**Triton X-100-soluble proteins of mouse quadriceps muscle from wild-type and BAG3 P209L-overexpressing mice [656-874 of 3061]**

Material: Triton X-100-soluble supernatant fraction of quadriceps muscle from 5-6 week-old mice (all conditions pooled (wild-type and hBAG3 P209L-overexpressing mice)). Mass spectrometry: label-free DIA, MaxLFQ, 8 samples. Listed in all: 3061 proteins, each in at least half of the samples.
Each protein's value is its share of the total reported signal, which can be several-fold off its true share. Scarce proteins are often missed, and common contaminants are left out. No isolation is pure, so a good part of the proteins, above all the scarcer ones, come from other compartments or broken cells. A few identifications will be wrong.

| rank | gene | share (%) | known location |
| --- | --- | --- | --- |
| 656 | Stim1 | 0.021 | cell membrane and endoplasmic reticulum |
| 657 | Ttr | 0.021 | secreted |
| 658 | Ppic | 0.021 | cytoplasm |
| 659 | Apoa4 | 0.021 | secreted |
| 660 | Vps35 | 0.021 | cytoplasm and membrane |
| 661 | Lap3 | 0.021 | cytoplasm |
| 662 | Kpnb1 | 0.021 | cytoplasm and nucleus |
| 663 | Ppp1ca/Ppp1cb/Ppp1cc | 0.021 | cytoplasm and nucleus |
| 664 | Rpl35a | 0.021 | cytoplasm |
| 665 | Glrx5 | 0.021 | mitochondrion |
| 666 | Msrb3 | 0.021 | endoplasmic reticulum |
| 667 | Pcmt1 | 0.021 | cytoplasm and cytosol |
| 668 | Psmd12 | 0.021 |  |
| 669 | Hibch | 0.02 | mitochondrion |
| 670 | Cul5 | 0.02 | nucleus |
| 671 | Gstm6 | 0.02 | cytoplasm |
| 672 | Cmpk1 | 0.02 | nucleus and cytoplasm |
| 673 | Glod4 | 0.02 | mitochondrion |
| 674 | Vamp3/Vamp2 | 0.02 | early endosome membrane and recycling endosome membrane |
| 675 | Bles03 | 0.02 |  |
| 676 | Taco1 | 0.02 | mitochondrion |
| 677 | Psma6 | 0.02 | cytoplasm and nucleus |
| 678 | Rela | 0.02 | nucleus and cytoplasm |
| 679 | Trap1 | 0.02 | mitochondrion |
| 680 | Dusp3 | 0.02 | nucleus and cytoplasm |
| 681 | Abce1 | 0.02 | cytoplasm and mitochondrion |
| 682 | Art3 | 0.02 | cell membrane |
| 683 | Pc | 0.02 | mitochondrion |
| 684 | Sec61b | 0.02 | endoplasmic reticulum |
| 685 | Lamp1 | 0.02 | lysosome and endosome membrane |
| 686 | Serpina1d | 0.02 | secreted |
| 687 | S100a4 | 0.019 | secreted and nucleus |
| 688 | Srsf1 | 0.019 | cytoplasm and nucleus |
| 689 | Serpinh1 | 0.019 | endoplasmic reticulum |
| 690 | Ak2 | 0.019 | mitochondrion |
| 691 | Lonp1 | 0.019 | mitochondrion |
| 692 | Nol3 | 0.019 | cytoplasm and mitochondrion |
| 693 | Cse1l | 0.019 | cytoplasm and nucleus |
| 694 | Dmd | 0.019 | cell membrane and sarcolemma |
| 695 | Ahsa1 | 0.019 | cytoplasm and cytosol |
| 696 | Cct6a | 0.019 | cytoplasm |
| 697 | Klhl31 | 0.019 |  |
| 698 | Anp32a | 0.019 | nucleus and cytoplasm |
| 699 | Apool | 0.019 | mitochondrion |
| 700 | Myh7 | 0.019 | cytoplasm and myofibril |
| 701 | Gpd1l | 0.019 | cytoplasm |
| 702 | Hspb8 | 0.019 | cytoplasm and nucleus |
| 703 | Eif4b | 0.019 |  |
| 704 | Cltb | 0.019 | cytoplasmic vesicle membrane and membrane |
| 705 | Lama2 | 0.019 | secreted and extracellular space |
| 706 | Mapk1 | 0.019 | cytoplasm and cytoskeleton |
| 707 | Metap1 | 0.019 | cytoplasm |
| 708 | Anxa1 | 0.019 | nucleus and cytoplasm |
| 709 | Glul | 0.019 | cytoplasm and cytosol |
| 710 | Rcn2 | 0.019 | endoplasmic reticulum |
| 711 | Ddb1 | 0.019 | cytoplasm and nucleus |
| 712 | Lrpprc | 0.019 | mitochondrion and nucleus |
| 713 | Selenot | 0.019 | endoplasmic reticulum |
| 714 | Psmb5 | 0.019 | cytoplasm and nucleus |
| 715 | Aars1 | 0.019 | cytoplasm and nucleus |
| 716 | Clybl | 0.019 | mitochondrion |
| 717 | Oat | 0.019 | mitochondrion |
| 718 | Dusp23 | 0.019 | cytoplasm and cytosol |
| 719 | Kpna3 | 0.019 | cytoplasm and nucleus |
| 720 | Vat1 | 0.019 | cytoplasm and mitochondrion |
| 721 | Npepps | 0.019 | cytoplasm and cytosol |
| 722 | Rpl23a | 0.019 | cytoplasm and nucleus |
| 723 | Cnpy2 | 0.019 | endoplasmic reticulum |
| 724 | Micos13 | 0.019 | mitochondrion |
| 725 | Rpl12 | 0.019 | cytoplasm |
| 726 | Sgcg | 0.018 | cell membrane and sarcolemma |
| 727 | Tmed10 | 0.018 | endoplasmic reticulum and Golgi |
| 728 | Rpl4 | 0.018 | cytoplasm |
| 729 | Itgb1 | 0.018 | cell membrane and cell projection |
| 730 | Mrpl13 | 0.018 | mitochondrion |
| 731 | Cct7 | 0.018 | cytoplasm |
| 732 | Mthfd1 | 0.018 | cytoplasm |
| 733 | Synpo2l | 0.018 | cytoplasm and cytoskeleton |
| 734 | Rpl30 | 0.018 | cytoplasm |
| 735 | Col12a1 | 0.018 | secreted and extracellular space |
| 736 | Camk2g | 0.018 | sarcoplasmic reticulum membrane |
| 737 | Ndufs5 | 0.018 | mitochondrion |
| 738 | Hars1 | 0.018 | cytoplasm |
| 739 | Pdcd5 | 0.018 |  |
| 740 | Lamc1 | 0.018 | secreted and extracellular space |
| 741 | Tomm22 | 0.018 | mitochondrion |
| 742 | Iars1 | 0.018 | cytoplasm and cytosol |
| 743 | Srsf3 | 0.018 | nucleus and cytoplasm |
| 744 | Sec22b | 0.018 | endoplasmic reticulum and Golgi |
| 745 | Acot2 | 0.018 | mitochondrion |
| 746 | Cyria/Cyrib | 0.018 | membrane |
| 747 | Cops4 | 0.018 | cytoplasm and nucleus |
| 748 | Dbt | 0.018 | mitochondrion |
| 749 | Psmd2 | 0.018 |  |
| 750 | Apeh | 0.018 | cytoplasm |
| 751 | Hnrnpd | 0.018 | nucleus and cytoplasm |
| 752 | Ndufa7 | 0.018 | mitochondrion |
| 753 | Cacng1 | 0.018 | cell membrane and sarcolemma |
| 754 | Tkt | 0.018 |  |
| 755 | Plpbp | 0.018 |  |
| 756 | Nid1 | 0.018 | secreted and extracellular space |
| 757 | Atp1a1 | 0.018 | cell membrane and basolateral cell membrane |
| 758 | Clip1 | 0.018 | cytoplasm and cytoskeleton |
| 759 | Fis1 | 0.018 | mitochondrion and peroxisome |
| 760 | H1-5 | 0.018 | nucleus and chromosome |
| 761 | Serpinc1 | 0.018 | secreted and extracellular space |
| 762 | Ptpa | 0.018 | cytoplasm and nucleus |
| 763 | Cuta | 0.018 |  |
| 764 | Wfs1 | 0.018 | endoplasmic reticulum and cytoplasmic vesicle |
| 765 | Chmp4b | 0.018 | cytoplasm and cytosol |
| 766 | Rps24 | 0.018 | cytoplasm and nucleus |
| 767 | Acadsb | 0.018 | mitochondrion |
| 768 | Rpl24 | 0.017 | cytoplasm |
| 769 | Hnrnpdl | 0.017 | nucleus and cytoplasm |
| 770 | Eml1 | 0.017 | cytoplasm and perinuclear region |
| 771 | Scrn3 | 0.017 |  |
| 772 | Acad9 | 0.017 | mitochondrion |
| 773 | Rps16 | 0.017 | cytoplasm and nucleus |
| 774 | Xirp1 | 0.017 | cell junction and adherens junction |
| 775 | S100a13 | 0.017 | cytoplasm and secreted |
| 776 | Vwa5a | 0.017 |  |
| 777 | Tpm3 | 0.017 | cytoplasm and cytoskeleton |
| 778 | Rpl34 | 0.017 | cytoplasm and cytosol |
| 779 | Rps11 | 0.017 | cytoplasm and nucleus |
| 780 | Cops7a | 0.017 | cytoplasm and nucleus |
| 781 | Erp44 | 0.017 | endoplasmic reticulum |
| 782 | Rcsd1 | 0.017 |  |
| 783 | Atp6v1e1 | 0.017 | apical cell membrane and cytoplasmic vesicle |
| 784 | Timm29 | 0.017 | mitochondrion |
| 785 | Hnrnpu | 0.017 | nucleus and chromosome |
| 786 | Pcbp2 | 0.017 | nucleus and cytoplasm |
| 787 | Txndc17 | 0.017 | cytoplasm |
| 788 | Mapt | 0.017 | cytoplasm and cytosol |
| 789 | Rad23a | 0.017 | nucleus |
| 790 | Txnrd1 | 0.017 | cytoplasm |
| 791 | Abhd11 | 0.017 | mitochondrion |
| 792 | Ap2m1 | 0.017 | cell membrane and membrane |
| 793 | Slc44a2 | 0.017 | cell membrane and mitochondrion |
| 794 | Ybx1 | 0.017 | cytoplasm and nucleus |
| 795 | Ddx1 | 0.017 | nucleus and cytoplasm |
| 796 | Bola2 | 0.017 | cytoplasm and nucleus |
| 797 | Ppp2r2a | 0.017 |  |
| 798 | Psmd14 | 0.017 |  |
| 799 | Adh1 | 0.017 | cytoplasm |
| 800 | Eif2s3x/Eif2s3y | 0.017 | cytoplasm and cytosol |
| 801 | Rps15 | 0.017 | cytoplasm |
| 802 | Btf3l4 | 0.017 |  |
| 803 | Hspa1l | 0.017 |  |
| 804 | Gstk1 | 0.017 | mitochondrion |
| 805 | Cmya5 | 0.016 | nucleus and cytoplasm |
| 806 | Spart | 0.016 | cytoplasm and midbody |
| 807 | Uggt1 | 0.016 | endoplasmic reticulum |
| 808 | Lamb1 | 0.016 | secreted and extracellular space |
| 809 | Auh | 0.016 | mitochondrion |
| 810 | Eif2s1 | 0.016 | cytoplasm and stress granule |
| 811 | Ptgr2 | 0.016 | cytoplasm |
| 812 | Acad12 | 0.016 |  |
| 813 | Ppp1r7 | 0.016 | nucleus |
| 814 | Psmb4 | 0.016 | cytoplasm and nucleus |
| 815 | Naxe | 0.016 | mitochondrion and secreted |
| 816 | Ufc1 | 0.016 |  |
| 817 | Tigar | 0.016 | cytoplasm and nucleus |
| 818 | Srsf2 | 0.016 | nucleus and nucleoplasm |
| 819 | Ehd3/Ehd1 | 0.016 | recycling endosome membrane and cell membrane |
| 820 | Eif4g1 | 0.016 | cytoplasm and nucleus |
| 821 | Cyb5a | 0.016 | endoplasmic reticulum and microsome membrane |
| 822 | Gpx3 | 0.016 | secreted |
| 823 | Rab14 | 0.016 | recycling endosome and early endosome membrane |
| 824 | Gng12 | 0.016 | cell membrane |
| 825 | Gps1 | 0.016 | cytoplasm and nucleus |
| 826 | Dync1h1 | 0.016 | cytoplasm and cytoskeleton |
| 827 | Rras/Rras2 | 0.016 | cell membrane |
| 828 | Rps23 | 0.016 | cytoplasm and cytosol |
| 829 | Lman1 | 0.016 | endoplasmic reticulum and Golgi |
| 830 | Mospd1 | 0.016 | endoplasmic reticulum and Golgi |
| 831 | Dnpep | 0.016 | cytoplasm |
| 832 | Nap1l4 | 0.016 | nucleus and cytoplasm |
| 833 | Grb2 | 0.016 | nucleus and cytoplasm |
| 834 | Dhdh | 0.016 |  |
| 835 | Trip10 | 0.016 | cytoplasm and cytoskeleton |
| 836 | Aarsd1 | 0.016 | cytoplasm |
| 837 | Sgcd | 0.016 | cell membrane and sarcolemma |
| 838 | Blvrb | 0.016 | cytoplasm |
| 839 | Tubb2a/Tubb2b | 0.016 | cytoplasm and cytoskeleton |
| 840 | Coq5 | 0.016 | mitochondrion |
| 841 | Actr2 | 0.016 | cytoplasm and cytoskeleton |
| 842 | Rab6a | 0.016 | Golgi and cytoplasmic vesicle |
| 843 | Capn3 | 0.016 | cytoplasm and nucleus |
| 844 | Rpl7a | 0.016 | cytoplasm |
| 845 | Mccc1 | 0.016 | mitochondrion |
| 846 | Pdcd6ip | 0.016 | cytoplasm and cytosol |
| 847 | Mdp1 | 0.015 |  |
| 848 | Rpl36 | 0.015 | cytoplasm and cytosol |
| 849 | Akr7a2 | 0.015 | mitochondrion and Golgi |
| 850 | Lzic | 0.015 |  |
| 851 | Magt1 | 0.015 | cell membrane and endoplasmic reticulum |
| 852 | Synj2bp | 0.015 | mitochondrion and cytoplasm |
| 853 | Rab5a | 0.015 | cell membrane and early endosome membrane |
| 854 | Ndufb7 | 0.015 | mitochondrion |
| 855 | Ube2b | 0.015 | cell membrane and nucleus |
| 856 | Mpz | 0.015 | cell membrane |
| 857 | Rps10 | 0.015 | cytoplasm and nucleus |
| 858 | Gsn | 0.015 | cytoplasm and cytoskeleton |
| 859 | Flna | 0.015 | cytoplasm and cell cortex |
| 860 | Tnni1 | 0.015 |  |
| 861 | Aprt | 0.015 | cytoplasm |
| 862 | Txlnb | 0.015 |  |
| 863 | Rbm24/Rbm38 | 0.015 | nucleus and cytoplasm |
| 864 | Ppp6c | 0.015 | mitochondrion and cytoplasm |
| 865 | Denr | 0.015 | cytoplasm |
| 866 | Csnk2a1 | 0.015 | nucleus |
| 867 | Mypn | 0.015 | cytoplasm and nucleus |
| 868 | Gnas | 0.015 | cell membrane and apical cell membrane |
| 869 | Rab1b | 0.015 | cytoplasm and membrane |
| 870 | Selenbp1 | 0.015 | nucleus and cytoplasm |
| 871 | Ddx3y | 0.015 | cytoplasm and nucleus |
| 872 | Sirt2 | 0.015 | nucleus and cytoplasm |
| 873 | Gspt1 | 0.015 |  |
| 874 | Npm1 | 0.015 | nucleus and nucleolus |